**Metabolites identified in feces of control-diet Sprague Dawley rats**

Fecal pellets were collected from young male Sprague Dawley rats eating a standard control diet. The sampling was part of a study comparing this diet with one enriched in the prebiotics galactooligosaccharides and polydextrose, fibres that gut bacteria ferment. Compounds were named by matching fragment spectra from reverse-phase LC-MS/MS to spectral libraries.

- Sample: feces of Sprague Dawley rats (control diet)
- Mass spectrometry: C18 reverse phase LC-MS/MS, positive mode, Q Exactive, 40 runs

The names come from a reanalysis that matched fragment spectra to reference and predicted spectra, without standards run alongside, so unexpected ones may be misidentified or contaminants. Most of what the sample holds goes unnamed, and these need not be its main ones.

Enterolactone: found in 40 of 40 runs; Lumichrome: found in 40 of 40 runs; Lithocholic acid: found in 39 of 40 runs; Sinapic acid: found in 36 of 40 runs; N1-Acetylspermidine: found in 33 of 40 runs; Tetrahydroharman-3-carboxylic acid: found in 33 of 40 runs; Diferuloylputrescine: found in 32 of 40 runs; gamma-Glutamylmethionine: found in 29 of 40 runs; Equol: found in 27 of 40 runs; O-Desmethylangolensin: found in 27 of 40 runs.
Riboflavin: found in 17 of 40 runs; Glutamic acid: found in 16 of 40 runs; Indolelactic acid: found in 15 of 40 runs; N,N'-Diacetylputrescine: found in 15 of 40 runs; Glycerophosphocholine: found in 9 of 40 runs; N-Acetylhistamine: found in 7 of 40 runs; Trp-Phe: found in 7 of 40 runs; Glycoursodeoxycholic acid: found in 6 of 40 runs; N,N'-Diacetylcadaverine: found in 5 of 40 runs; Cholic acid: found in 3 of 40 runs.
Histidine: found in 3 of 40 runs; Thr-Phe: found in 3 of 40 runs; Thymine: found in 3 of 40 runs; Tyrosyl-proline: found in 3 of 40 runs; Urocanic acid: found in 3 of 40 runs; 12-Ketolithocholic acid: found in 2 of 40 runs; Phenylalanylvaline: found in 2 of 40 runs.

Many of the identified compounds come from plant material in the chow or from its breakdown by gut bacteria. Equol and O-desmethylangolensin are bacterial products of the soy isoflavone daidzein, and enterolactone is made by bacteria from plant lignans. Lithocholic acid is a secondary bile acid that gut microbes form from host bile acids.